**Lipids of male F344 rat liver (sedentary controls), negative-mode reversed-phase LC-MS**

Adult male F344 rats were kept as sedentary controls in an endurance exercise study. They were placed on a stationary treadmill for 15 minutes a day, five days a week, for 8 weeks. Liver lipids were extracted with isopropanol and profiled by reversed-phase LC-MS in negative ion mode, which detects phospholipids and sphingolipids but not triglycerides.

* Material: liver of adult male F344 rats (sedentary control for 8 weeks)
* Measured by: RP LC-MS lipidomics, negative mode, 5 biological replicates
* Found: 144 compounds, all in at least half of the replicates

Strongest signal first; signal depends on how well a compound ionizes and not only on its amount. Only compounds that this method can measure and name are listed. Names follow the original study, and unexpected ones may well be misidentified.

rank,metabolite
1,PC 18:0_20:4
2,PE 18:0_20:4
3,PC 16:0_20:4
4,PE 16:0_20:4
5,PE 16:0_22:6
6,PC 16:0_18:2
7,PC 18:0_18:2
8,PI 18:0_20:4
9,Cer 42:1;O2
10,PE 16:0_18:2
11,PE 16:0_22:5 or PE 18:1_20:4
12,PC 16:0_18:1
13,PC 18:0_22:6
14,PC 16:0_22:5 or PC 18:1_20:4
15,PE 18:0_22:6
16,SM 42:1;O2
17,PE 18:0_18:2
18,PS 18:0_20:4
19,SM 42:2;O2
20,Cer 42:2;O2
21,SM 34:1;O2
22,PC 16:0_20:1 or PC 18:0_18:1
23,SM 41:1;O2
24,SM 40:1;O2
25,PE 16:0_18:1
26,LPC 18:0
27,PE 18:0_22:5
28,PC 18:2_20:4
29,PC 16:0_16:0
30,PE O-18:1/20:4
31,PE 18:1_18:2
32,PC 18:0_20:3
33,PI 16:0_20:4
34,LPC 16:0/0:0
35,PC 17:0_20:4
36,Cer 41:1;O2
37,PE 18:1_22:6 or PE 18:0_22:7
38,PS 40:6
39,PE O-16:1/20:4
40,Cer 40:1;O2
41,PC 18:1_22:6
42,PE 18:0_18:1
43,PE 18:0_20:3
44,PC 16:0_20:3
45,SM 43:1;O2
46,PI 18:0_18:2
47,PE 17:0_20:4
48,Cer 34:1;O2
49,PE 18:0_20:5
50,PG 16:0_18:1
51,PE O-18:2/20:4 or PE O-16:1/22:5
52,SM 36:1;O2
53,PC 19:0_20:4
54,PC 16:1_18:2
55,PC 16:1_20:4
56,PE 18:0_22:4
57,PC 18:2/18:2
58,PE O-16:1/22:4
59,PE 16:0_20:3 or PE 18:1_18:2
60,PC 14:0_18:1 or PC 16:0_16:1
61,PE 19:0_20:4
62,PC 16:0_18:3
63,PE O-18:1/22:4
64,CL 72:8
65,PI 16:0_18:2
66,PI 18:0_20:3
67,LPC 20:4
68,SM 42:3;O2
69,LPE 18:0
70,PE 18:2_20:4
71,PC 14:0_20:4
72,PC 16:0_20:5
73,PE 16:0_20:5
74,SM 38:1;O2
75,LPE 16:0
76,PC 17:0_18:2
77,PI 18:1_20:4
78,Cer 43:1;O2
79,PC O-20:5/20:4
80,CL 72:7
81,PS O-20:3/20:4
82,PC 14:0_18:2
83,PC 15:0_20:4
84,PI 18:0_22:5
85,SM 40:2;O2
86,Cer 42:0;O2
87,PE 16:1_20:4
88,PI 18:0_22:6
89,PC 18:0_22:5
90,PS 16:0_20:4
91,PS 18:0_18:1
92,PE 17:0_22:6
93,PG 22:6/22:6
94,Cer 44:2;O2
95,PC 18:0_20:2
96,HexCer 42:1;O2
97,PE O-18:1/22:5
98,Cer 41:2;O2
99,Cholesterol sulfate
100,PS 40:5
101,PE O-18:1/22:6 or PE O-22:7/18:0
102,PE 18:2/18:2
103,SM 40:0;O3
104,PS 18:0_18:2
105,Cer 40:2;O2
106,LPC 18:1
107,CL 74:11
108,Cer 44:1;O2
109,PE 17:0_18:2
110,PC O-16:1/20:4
111,PE 16:1_22:6
112,PC O-18:1/16:0
113,LPE 20:4
114,PG 16:0_18:2
115,PE 16:0_18:3
116,SM 41:2;O2
117,SM 44:2;O2
118,PC 18:0/18:0
119,PC 18:2_19:0
120,PG 18:2_22:6
121,SM 43:2;O2
122,PI 16:0_22:6
123,CL 74:10
124,PE 16:0_16:1
125,PE 20:0_20:4
126,PE 18:2_22:6
127,SM 44:1;O2
128,Cer 38:1;O2
129,PC 20:0_20:4
130,PG 18:0_18:2
131,PE O-18:2/22:4
132,PG 20:4_22:6
133,LPE O-15:0
134,PE O-18:3/18:1
135,PE 16:1_18:2
136,PG 18:1_22:6
137,HexCer 40:1;O2
138,SM 39:1;O2
139,PE O-16:2/18:0 or PE O-18:2/16:0
140,PC 14:0_16:0
141,CL 72:6
142,PE O-16:1/22:5
143,PE O-18:1/18:2
144,HexCer 42:0;O3

Arachidonate-containing PC and PE, led by PC 18:0_20:4 and PE 18:0_20:4, top the list, followed by DHA-containing PE and linoleate-containing PC. PI 18:0_20:4 is the main phosphatidylinositol, as is typical of mammalian liver.